**Zscan12 (Zinc finger and SCAN domain-containing protein 12), Mus musculus**

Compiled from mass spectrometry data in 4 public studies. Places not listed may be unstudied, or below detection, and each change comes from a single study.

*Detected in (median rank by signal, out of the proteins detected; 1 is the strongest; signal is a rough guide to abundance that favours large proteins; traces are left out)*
- CGR8 cells	#2500 of 6000 (1 study)
- Th2 cells	#5100 of 7200 (1 study)

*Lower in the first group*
- Ctu1 knockout vs control, both with 50 nM rapamycin [mouse EPP2 pancreatic cancer cells with doxycycline-induced Cas9]: 1.6× (n=5)

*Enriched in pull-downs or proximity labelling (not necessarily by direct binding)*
- TELS1-V5-GFP induced pull-down vs uninduced control pull-down [GFP-trap pull-downs from mouse embryonic stem cells carrying inducible TELS1-V5-GFP]: quantified only in TELS1 induced (n=2)